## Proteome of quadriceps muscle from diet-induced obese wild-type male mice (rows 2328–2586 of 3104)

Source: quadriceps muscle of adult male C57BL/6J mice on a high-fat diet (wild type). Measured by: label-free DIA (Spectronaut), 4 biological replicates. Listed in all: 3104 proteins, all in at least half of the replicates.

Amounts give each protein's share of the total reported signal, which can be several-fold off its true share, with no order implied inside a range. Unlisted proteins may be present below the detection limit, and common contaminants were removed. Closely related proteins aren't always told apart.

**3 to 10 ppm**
Abca6 (ATP-binding cassette sub-family A member 6) [Q8K441]; Acad11 (Acyl-CoA dehydrogenase family member 11) [Q80XL6]; Acbd3 (Golgi resident protein GCP60) [Q8BMP6]; Adrm1 (Proteasomal ubiquitin receptor ADRM1) [Q9JKV1]; Akap1 (A-kinase anchor protein 1, mitochondrial) [O08715]; Akap12 (A-kinase anchor protein 12) [Q9WTQ5]; Akt2 (RAC-beta serine/threonine-protein kinase) [Q60823]; Alcam (Isoform of Q61490, Activated leukocyte cell adhesion molecule) [E9Q3Q6]; Aldh5a1 (Succinate-semialdehyde dehydrogenase, mitochondrial) [Q8BWF0]; Anpep (Aminopeptidase N) [P97449]; Anxa3 (Annexin A3) [O35639]; Api5 (Apoptosis inhibitor 5) [O35841]; Apob (Apolipoprotein B-100) [E9Q414]; Arcn1 (Coatomer subunit delta) [Q5XJY5].
Arfip1 (Arfaptin-1) [G5E8V9]; Arl6ip5 (PRA1 family protein 3) [Q8R5J9]; Atg12 (Ubiquitin-like protein ATG12) [Q9CQY1]; Atg16l1 (Autophagy-related protein 16-1) [Q8C0J2]; Atg7 (Ubiquitin-like modifier-activating enzyme ATG7) [Q9D906]; Atp2b3 (Calcium-transporting ATPase) [Q0VF55]; Atp6v1f (V-type proton ATPase subunit F) [Q9D1K2]; Atxn10 (Ataxin-10) [P28658]; Azgp1 (Zinc-alpha-2-glycoprotein) [Q64726]; Bag1 (BAG family molecular chaperone regulator 1) [Q60739]; Baz1b (Tyrosine-protein kinase BAZ1B) [Q9Z277]; Bnip1 (Vesicle transport protein SEC20) [Q6QD59]; Cars2 (Probable cysteine--tRNA ligase, mitochondrial) [Q8BYM8]; Cdh5 (Cadherin-5) [P55284].
Celf1 (CUGBP Elav-like family member 1) [P28659]; Chd2 (Chromodomain-helicase-DNA-binding protein 2) [E9PZM4]; Chmp4b (Charged multivesicular body protein 4b) [Q9D8B3]; Clic1 (Chloride intracellular channel protein 1) [Q9Z1Q5]; Clta (Isoform of O08585, Clathrin light chain) [B1AWE0]; Cnot1 (CCR4-NOT transcription complex subunit 1) [Q6ZQ08]; Comt (Catechol O-methyltransferase) [O88587]; Cops7a (COP9 signalosome complex subunit 7a) [Q9CZ04]; Coro1c (Coronin-1C) [Q9WUM4]; Coro6 (Coronin-6) [Q920M5]; Cpne1 (Copine-1) [Q8C166]; Crot (Peroxisomal carnitine O-octanoyltransferase) [Q9DC50]; Csde1 (Cold shock domain-containing protein E1) [Q91W50]; Csnk2a1 (Casein kinase II subunit alpha) [Q60737].
Csrp3 (Cysteine and glycine-rich protein 3) [P50462]; Cst3 (Cystatin-C) [P21460]; Cyp27a1 (Sterol 26-hydroxylase, mitochondrial) [Q9DBG1]; Dcakd (Dephospho-CoA kinase domain-containing protein) [Q8BHC4]; Ddx17 (Probable ATP-dependent RNA helicase DDX17) [Q501J6]; Ddx21 (Nucleolar RNA helicase 2) [Q9JIK5]; Dffa (DNA fragmentation factor subunit alpha) [O54786]; Dhfr (Dihydrofolate reductase) [P00375]; Dhrs1 (Dehydrogenase/reductase SDR family member 1) [Q99L04]; Dlg1 (Disks large homolog 1) [Q811D0]; Dnaja1 (DnaJ homolog subfamily A member 1) [P63037]; Dnaja2 (DnaJ homolog subfamily A member 2) [Q9QYJ0]; Dnajb12 (DnaJ homolog subfamily B member 12) [Q9QYI4]; Dnajc13 (J domain-containing protein) [D4AFX7].
Dnajc16 (DnaJ homolog subfamily C member 16) [Q80TN4]; Dpm1 (Dolichol-phosphate mannosyltransferase subunit 1) [O70152]; Dpp4 (Dipeptidyl peptidase 4) [P28843]; Drg2 (Developmentally-regulated GTP-binding protein 2) [Q9QXB9]; Dtd2 (D-aminoacyl-tRNA deacylase 2) [Q8BHA3]; Dync1li2 (Cytoplasmic dynein 1 light intermediate chain 2) [Q6PDL0]; Eea1 (Early endosome antigen 1) [Q8BL66]; Efl1 (Elongation factor-like GTPase 1) [Q8C0D5]; Ehhadh (Peroxisomal bifunctional enzyme) [Q9DBM2]; Eif2b1 (Translation initiation factor eIF2B subunit alpha) [Q99LC8]; Eif2b2 (Translation initiation factor eIF2B subunit beta) [Q99LD9]; Eif4ebp2 (Eukaryotic translation initiation factor 4E-binding protein 2) [P70445]; Elp1 (Elongator complex protein 1) [Q7TT37]; Emc1 (ER membrane protein complex subunit 1) [Q8C7X2].
Endog (Endonuclease G, mitochondrial) [O08600]; Enpep (Glutamyl aminopeptidase) [P16406]; Epn1 (Epsin-1) [Q80VP1]; Erlin1 (Erlin-1) [Q91X78]; Fto (Alpha-ketoglutarate-dependent dioxygenase FTO) [Q8BGW1]; Galk2 (N-acetylgalactosamine kinase) [Q68FH4]; Gck (Hexokinase-4) [P52792]; Gclm (Glutamate--cysteine ligase regulatory subunit) [O09172]; Git2 (Isoform of Q9JLQ2, ARF GTPase-activating protein GIT2) [E9PVA6]; Gng7 (Guanine nucleotide-binding protein G(I)/G(S)/G(O) subunit gamma-7) [Q61016]; Gnpda1 (Glucosamine-6-phosphate deaminase 1) [O88958]; Gosr2 (Golgi SNAP receptor complex member 2) [O35166]; Grin2b (Glutamate receptor ionotropic, NMDA 2B) [Q01097]; Gsk3b (Isoform of Q9WV60, Glycogen synthase kinase-3 beta) [E9QAQ5].
H2-D1 (H-2 class I histocompatibility antigen, D-B alpha chain) [P01899]; Hnrnpdl (Isoform of Q9Z130, Heterogeneous nuclear ribonucleoprotein D-like) [D3YTQ3]; Hpcal1 (Hippocalcin-like protein 1) [P62748]; Hsd17b13 (17-beta-hydroxysteroid dehydrogenase 13) [Q8VCR2]; Hspb6 (Heat shock protein beta-6) [Q5EBG6]; Ilf3 (Interleukin enhancer-binding factor 3) [Q9Z1X4]; Irf3 (Interferon regulatory factor 3) [P70671]; Itgav (Integrin alpha-V) [P43406]; Itgb5 (Integrin beta-5) [O70309]; Jchain (Immunoglobulin J chain) [P01592]; Kidins220 (Isoform of E9Q9B7, ANK_REP_REGION domain-containing protein) [A0A1Y7VME9]; Kng2 (Isoform of Q6S9I3, Kininogen 2) [Q6S9I0]; Krt18 (Keratin, type I cytoskeletal 18) [P05784]; Ksr1 (Kinase suppressor of Ras 1) [Q61097].
Lars2 (Probable leucine--tRNA ligase, mitochondrial) [Q8VDC0]; Lpp (Lipoma-preferred partner homolog) [Q8BFW7]; Lsm4 (U6 snRNA-associated Sm-like protein LSm4) [Q9QXA5]; Lsmem2 (Leucine-rich single-pass membrane protein 2) [A0A571BE98]; Ltn1 (E3 ubiquitin-protein ligase listerin) [Q6A009]; Luc7l (Putative RNA-binding protein Luc7-like 1) [Q9CYI4]; Macf1 (Isoform of Q9QXZ0, Microtubule-actin cross-linking factor 1) [B1ARU4]; Magoh/Magohb (Protein mago nashi homolog) [P61327]; Maip1 (m-AAA protease-interacting protein 1, mitochondrial) [Q8BHE8]; Man1b1 (Endoplasmic reticulum mannosyl-oligosaccharide 1,2-alpha-mannosidase) [A2AJ15]; Man2c1 (Alpha-mannosidase 2C1) [Q91W89]; Map2k3 (Dual specificity mitogen-activated protein kinase kinase 3) [O09110]; Map4k5 (Mitogen-activated protein kinase kinase kinase kinase 5) [Q8BPM2]; Mapk10 (Isoform of Q61831, Mitogen-activated protein kinase) [A0A5F8MP75].
Mapre1 (Microtubule-associated protein RP/EB family member 1) [Q61166]; Mavs (Mitochondrial antiviral-signaling protein) [Q8VCF0]; Mbnl2 (Muscleblind-like protein 2) [Q8C181]; Mfn1 (Mitofusin-1) [Q811U4]; Micu3 (Calcium uptake protein 3, mitochondrial) [Q9CTY5]; Mmut (Methylmalonyl-CoA mutase, mitochondrial) [P16332]; Mpp3 (Isoform of O88910, MAGUK p55 subfamily member 3) [Q6XE40]; Mrpl27 (Large ribosomal subunit protein bL27m) [Q99N92]; Mrpl45 (Large ribosomal subunit protein mL45) [Q9D0Q7]; Mrps22 (Small ribosomal subunit protein mS22) [Q9CXW2]; Mrps28 (Small ribosomal subunit protein bS1m) [Q9CY16]; Mup17 (Major urinary protein 17) [B5X0G2]; Mup2 (Major urinary protein 2) [P11589]; Myl6 (Myosin light polypeptide 6) [Q60605].
Myo18b (Myosin motor domain-containing protein) [E9PV66]; Myo6 (Isoform of Q64331, Unconventional myosin-6) [E9Q174]; Naa38 (N-alpha-acetyltransferase 38, NatC auxiliary subunit) [Q9D2U5]; Narf (Nuclear prelamin A recognition factor) [Q9CYQ7]; Ncam1 (Neural cell adhesion molecule 1) [P13595]; Ndufaf1 (Complex I intermediate-associated protein 30, mitochondrial) [Q9CWX2]; Nek9 (Serine/threonine-protein kinase Nek9) [Q8K1R7]; Nipsnap1 (Protein NipSnap homolog 1) [O55125]; Nisch (Nischarin) [Q80TM9]; Nmral1 (NmrA-like family domain-containing protein 1) [Q8K2T1]; Nsdhl (Sterol-4-alpha-carboxylate 3-dehydrogenase, decarboxylating) [Q9R1J0]; Nt5c3b (7-methylguanosine phosphate-specific 5'-nucleotidase) [Q3UFY7]; Nucb1 (Nucleobindin-1) [Q02819]; Nudt7 (Peroxisomal coenzyme A diphosphatase NUDT7) [Q99P30].
Nup205 (Nucleoporin 205) [A0A0J9YUD5]; Osbpl11 (Oxysterol-binding protein-related protein 11) [Q8CI95]; Osbpl6 (Isoform of Q8BXR9, Oxysterol-binding protein) [F8WIZ7]; Otud4 (OTU domain-containing protein 4) [B2RRE7]; P4ha1 (Prolyl 4-hydroxylase subunit alpha-1) [Q60715]; Parl (Presenilin-associated rhomboid-like protein, mitochondrial) [Q5XJY4]; Parp3 (Protein mono-ADP-ribosyltransferase PARP3) [Q3ULW8]; Pawr (PRKC apoptosis WT1 regulator protein) [Q925B0]; Pcyt1a (Choline-phosphate cytidylyltransferase A) [P49586]; Pet100 (Protein PET100 homolog, mitochondrial) [P0DJE0]; Phykpl (5-phosphohydroxy-L-lysine phospho-lyase) [Q8R1K4]; Pmm1 (Phosphomannomutase 1) [O35621]; Poglut1 (Protein O-glucosyltransferase 1) [Q8BYB9]; Ppcs (Phosphopantothenate--cysteine ligase) [Q8VDG5].
Ppm1b (Isoform of P36993, Protein-serine/threonine phosphatase) [Q99NF7]; Prkcq (Protein kinase C theta type) [Q02111]; Prmt7 (Protein arginine N-methyltransferase 7) [Q922X9]; Prpsap1 (Phosphoribosyl pyrophosphate synthase-associated protein 1) [Q9D0M1]; Psme2 (Proteasome activator complex subunit 2) [P97372]; Ptma (Prothymosin alpha) [P26350]; Pxmp2 (Peroxisomal membrane protein 2) [P42925]; Pym1 (Partner of Y14 and mago) [Q8CHP5]; Rab2a (Ras-related protein Rab-2A) [P53994]; Rab3gap2 (Isoform of Q8BMG7, Rab3 GTPase-activating protein non-catalytic subunit) [A0A0A6YWM5]; Rcn1 (Reticulocalbin-1) [Q05186]; Rdh11 (Retinol dehydrogenase 11) [Q9QYF1]; Rer1 (Protein RER1) [Q9CQU3]; Rgs10 (Regulator of G-protein signaling 10) [Q9CQE5].
Rhob (Rho-related GTP-binding protein RhoB) [P62746]; Rpl27 (Large ribosomal subunit protein eL27) [P61358]; RtcA (RNA 3'-terminal phosphate cyclase) [Q9D7H3]; Rufy1 (RUN and FYVE domain-containing protein 1) [Q8BIJ7]; S100a13 (Protein S100-A13) [P97352]; Sae1 (SUMO-activating enzyme subunit 1) [Q9R1T2]; Samd4a (Protein Smaug homolog 1) [Q8CBY1]; Sash1 (SAM and SH3 domain-containing protein 1) [P59808]; Scn4a (Sodium channel protein type 4 subunit alpha) [Q9ER60]; Scpep1 (Retinoid-inducible serine carboxypeptidase) [Q920A5]; Sec23b (Protein transport protein Sec23B) [Q9D662]; Sec61a2 (Protein transport protein Sec61 subunit alpha isoform 2) [Q9JLR1]; Sec61b (Protein transport protein Sec61 subunit beta) [Q9CQS8]; Sephs2 (Selenide, water dikinase 2) [P97364].
Septin4 (Septin-4) [P28661]; Serpinf2 (Alpha-2-antiplasmin) [Q61247]; Sf1 (Splicing factor 1) [Q64213]; Sf3a3 (Splicing factor 3A subunit 3) [Q9D554]; Skic8 (Superkiller complex protein 8) [Q9ERF3]; Slc22a27 (Solute carrier family 22 member 27) [Q76M72]; Slc25a1 (Tricarboxylate transport protein, mitochondrial) [Q8JZU2]; Slc25a19 (Mitochondrial thiamine pyrophosphate carrier) [Q9DAM5]; Slc3a2 (Amino acid transporter heavy chain SLC3A2) [P10852]; Slc4a1 (Band 3 anion transport protein) [P04919]; Smarcc2 (SWI/SNF complex subunit SMARCC2) [Q6PDG5]; Smarcd2 (SWI/SNF-related matrix-associated actin-dependent regulator of chromatin subfamily D member 2) [Q99JR8]; Smim12 (Small integral membrane protein 12) [Q78RX3]; Smpdl3a (Cyclic GMP-AMP phosphodiesterase SMPDL3A) [P70158].
Smtnl1 (Smoothelin-like protein 1) [Q99LM3]; Smyd1 (Histone-lysine N-methyltransferase Smyd1) [P97443]; Snrpc (U1 small nuclear ribonucleoprotein C) [Q62241]; Sod3 (Extracellular superoxide dismutase [Cu-Zn]) [O09164]; Sorbs3 (Vinexin) [Q9R1Z8]; Sord (Sorbitol dehydrogenase) [Q64442]; Sparc (SPARC) [P07214]; Sra1 (Steroid receptor RNA activator 1) [Q80VJ2]; Srp72 (Signal recognition particle subunit SRP72) [F8VQC1]; Srrt (Serrate RNA effector molecule homolog) [Q99MR6]; Ssr4 (Translocon-associated protein subunit delta) [Q62186]; Stam (Signal transducing adapter molecule 1) [P70297]; Stoml2 (Stomatin-like protein 2, mitochondrial) [Q99JB2]; Strip1 (Striatin-interacting protein 1) [Q8C079].
Stt3a (Dolichyl-diphosphooligosaccharide--protein glycosyltransferase subunit STT3A) [P46978]; Stx7 (Isoform of O70439, t-SNARE coiled-coil homology domain-containing protein) [Q8BH40]; Sugp2 (SURP and G-patch domain-containing protein 2) [Q8CH09]; Sult2a8 (Sulfotransferase 2A8) [Q8BGL3]; Sun1 (SUN domain-containing protein 1) [Q9D666]; Svs5 (Seminal vesicle secretory protein 5) [P30933]; Syne1 (Nesprin-1) [Q6ZWR6]; Tafazzin (Tafazzin) [Q91WF0]; Tbc1d1 (TBC1 domain family member 1) [Q60949]; Tbc1d15 (TBC1 domain family member 15) [Q9CXF4]; Tbc1d17 (TBC1 domain family member 17) [Q8BYH7]; Tbc1d22a (TBC1 domain family member 22A) [Q8R5A6]; Tbc1d9b (TBC1 domain family member 9B) [Q5SVR0]; Tbcc (Tubulin-specific chaperone C) [Q8VCN9].
Thoc2 (THO complex subunit 2) [B1AZI6]; Tial1 (Isoform of P70318, Nucleolysin TIAR) [Q921W2]; Timm8b (Mitochondrial import inner membrane translocase subunit Tim8 B) [P62077]; Tjp1 (Tight junction protein 1) [P39447]; Tkfc (Triokinase/FMN cyclase) [Q8VC30]; Tmco1 (Calcium load-activated calcium channel) [Q921L3]; Tmod2 (Tropomodulin-2) [Q9JKK7]; Tmod3 (Tropomodulin-3) [Q9JHJ0]; Tmx1 (Thioredoxin-related transmembrane protein 1) [Q8VBT0]; Tnnt1 (Troponin T, slow skeletal muscle) [O88346]; Tnpo1 (Transportin-1) [Q8BFY9]; Tomm40 (Mitochondrial import receptor subunit TOM40 homolog) [Q9QYA2]; Tor1aip1 (Torsin-1A-interacting protein 1) [Q921T2]; Trmt112 (Multifunctional methyltransferase subunit TRM112-like protein) [Q9DCG9].
Ttc19 (Tetratricopeptide repeat protein 19, mitochondrial) [Q8CC21]; Ttc39c (Tetratricopeptide repeat protein 39C) [Q8VE09]; Ttll12 (Tubulin--tyrosine ligase-like protein 12) [Q3UDE2]; Uap1 (UDP-N-acetylhexosamine pyrophosphorylase) [Q91YN5]; Uba6 (Ubiquitin-like modifier-activating enzyme 6) [Q8C7R4]; Ubfd1 (Ubiquitin domain-containing protein UBFD1) [Q78JW9]; Ubl5 (Ubiquitin-like protein 5) [Q9EPV8]; Ugdh (UDP-glucose 6-dehydrogenase) [O70475]; Upf2 (Regulator of nonsense transcripts 2) [A2AT37]; Usp4 (Ubiquitin carboxyl-terminal hydrolase 4) [P35123]; Usp7 (Isoform of Q6A4J8, Ubiquitin carboxyl-terminal hydrolase 7) [E9PXY8]; Vamp2 (Vesicle-associated membrane protein 2) [P63044]; Vat1 (Synaptic vesicle membrane protein VAT-1 homolog) [Q62465]; Vezf1 (Vascular endothelial zinc finger 1) [Q5SXC4].
Vps13a (Intermembrane lipid transfer protein VPS13A) [Q5H8C4]; Vps13d (Isoform of B1ART2, UBA domain-containing protein) [B1ART1]; Vps4a (Vacuolar protein sorting-associated protein 4A) [Q8VEJ9]; Vrk1 (Serine/threonine-protein kinase VRK1) [Q80X41]; Yes1 (Tyrosine-protein kinase Yes) [Q04736]; Yme1l1 (ATP-dependent zinc metalloprotease YME1L1) [O88967]; Zng1 (Zinc-regulated GTPase metalloprotein activator 1) [Q8VEH6].